Secretory 24AB, isoform C (Sec24AB), Drosophila melanogaster

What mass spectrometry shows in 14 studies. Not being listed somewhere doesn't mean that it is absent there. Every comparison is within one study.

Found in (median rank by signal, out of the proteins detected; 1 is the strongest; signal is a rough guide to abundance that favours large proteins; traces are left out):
S2R+ cells; rank 260 of 4200 (1 study)
testis; rank 1200 of 5700 (1 study)
larva; rank 1500 of 5100 (2 studies)
prepupa; rank 2400 of 6900 (1 study)
head; rank 2100 of 5300 (3 studies, 1100 to 2600)

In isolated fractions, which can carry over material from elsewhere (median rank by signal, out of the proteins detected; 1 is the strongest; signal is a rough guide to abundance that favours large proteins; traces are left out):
S2 cells, lipid droplets; rank 460 of 4100 (1 study)
Kc167 cells, nucleus; rank 470 of 3600 (1 study)

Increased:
P. entomophila infection (16 h) vs uninfected, in dissected guts of adult female Drosophila melanogaster: 1.6× (n=5)
salm knockdown vs wild type, in indirect flight muscles of adult Drosophila melanogaster: 1.6× (n=2)

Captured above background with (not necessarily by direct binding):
cytosolic V5-TurboID vs lacZ without TurboID, in NeutrAvidin pull-downs of biotinylated proteins from fat body of Drosophila melanogaster larvae 0 h after wing imaginal disc ablation: 15× (n=3)
cytosolic V5-TurboID vs lacZ without TurboID, in NeutrAvidin pull-downs of biotinylated proteins from fat body of non-ablated Drosophila melanogaster larvae, sampled at the 0 h time point: 21× (n=3)
anti-BRP immunoprecipitation vs IgG control, in immunoprecipitates from synaptosome preparations of adult Drosophila melanogaster heads: 11× (n=4)
MIM-Emerald pull-down vs yw control pull-down, in anti-GFP pull-downs from salivary glands of third instar Drosophila melanogaster larvae: 3.7× (n=4)